Nat8, N-acetyltransferase 8 in Rattus norvegicus

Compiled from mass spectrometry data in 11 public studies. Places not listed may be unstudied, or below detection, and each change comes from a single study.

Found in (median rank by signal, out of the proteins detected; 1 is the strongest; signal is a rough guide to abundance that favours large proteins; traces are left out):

  kidney tubules [rank 530 of 5900 (1 study)]
  glomerulus [rank 760 of 6200 (1 study)]
  kidney [rank 740 of 4000 (6 studies, 470 to 1100)]
  liver [rank 1200 of 2500 (7 studies, 520 to 1900)]
  testis [rank 2400 of 4200 (2 studies, 1400 to 3400)]

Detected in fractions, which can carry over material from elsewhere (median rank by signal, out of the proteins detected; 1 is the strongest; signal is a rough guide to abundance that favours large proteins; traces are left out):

  liver, microsomes [rank 560 of 5400 (1 study)]

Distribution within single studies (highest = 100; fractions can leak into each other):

  kidney 100, liver 33, testis 14
  kidney 100, testis 9

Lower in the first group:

  ZSF1 obese HFpEF vs WKY control — liver of rats — 2.9x (n=5)

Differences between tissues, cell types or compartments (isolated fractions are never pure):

  kidney vs liver — Rattus norvegicus — 1.6x higher (n=3)
  tubules vs glomeruli, after ex vivo perifusion — Rattus norvegicus — 2x higher (n=3)
  liver vs brain — Rattus norvegicus — 12x higher (n=8, technical repeats)
  lung vs kidney — Rattus norvegicus — quantified only in kidney (n=4)
  testis vs liver, both fresh frozen — Rattus norvegicus — quantified only in liver frozen (n=4)
  testis vs kidney — Rattus norvegicus — 11x lower (n=4)